## Danio rerio lmbrd1 (Lysosomal cobalamin transport escort protein LMBD1)

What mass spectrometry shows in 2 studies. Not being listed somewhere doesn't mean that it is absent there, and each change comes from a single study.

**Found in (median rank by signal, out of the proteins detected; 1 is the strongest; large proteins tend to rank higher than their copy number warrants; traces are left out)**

- brain  no. 82 of 800 (1 study)

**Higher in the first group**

- zebrafish PAC2 embryonic cell line cultured cells; day 14 (stationary phase) vs day 8 (exponential phase): 3× (n=4)
- zebrafish PAC2 embryonic cell line cultured cells; day 28 (late stationary phase) vs day 4 (early exponential phase): 7.4× (n=3)
- zebrafish PAC2 embryonic cell line cultured cells; day 18 (early stationary phase) vs day 7 (mid-exponential phase): 4.2× (n=3)